JC7 (JC7), Gallus gallus

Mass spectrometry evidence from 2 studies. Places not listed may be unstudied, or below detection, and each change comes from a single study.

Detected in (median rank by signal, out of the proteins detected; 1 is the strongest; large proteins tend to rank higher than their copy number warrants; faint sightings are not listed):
chondrogenic micromass culture; #430 of 5900 (1 study)

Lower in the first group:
chondrogenic micromass cultures from chicken embryonic limb bud chondroprogenitor cells | day 15 vs day 1 of chondrogenic culture | 1.9x (n=3)
chondrogenic micromass cultures from chicken embryonic limb bud chondroprogenitor cells | day 6 vs day 1 of chondrogenic culture | 2.6x (n=3)

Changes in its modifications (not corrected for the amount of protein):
S14 phosphorylation (Q76MF7): chicken embryos (blastoderm) | 4 h incubation at 37.8 °C vs diapause | 1.5x lower (n=3)
S19 phosphorylation (Q76MF7): chicken embryos (blastoderm) | 4 h incubation at 37.8 °C vs diapause | 1.4x lower (n=3)
S230 phosphorylation (Q76MF7): chicken embryos (blastoderm) | 4 h incubation at 37.8 °C vs diapause | 1.3x lower (n=3)
S283 phosphorylation (Q76MF7): chicken embryos (blastoderm) | 4 h incubation at 37.8 °C vs diapause | 1.4x lower (n=3)
S58+S61 phosphorylation (Q76MF7): chicken embryos (blastoderm) | 4 h incubation at 37.8 °C vs diapause | 1.3x lower (n=3)
S75+S82 phosphorylation (Q76MF7): chicken embryos (blastoderm) | 4 h incubation at 37.8 °C vs diapause | 1.3x lower (n=3)
T228+S230 phosphorylation (Q76MF7): chicken embryos (blastoderm) | cold storage at 16 °C for 1 day vs fresh | 1.8x lower (n=3)
T228+S230 phosphorylation (Q76MF7): chicken embryos (blastoderm) | diapause (cold storage at 16 °C for about a week) vs fresh | 2x lower (n=3)
T228+S230 phosphorylation (Q76MF7): chicken embryos (blastoderm) | 4 h incubation at 37.8 °C vs diapause | 1.5x higher (n=3)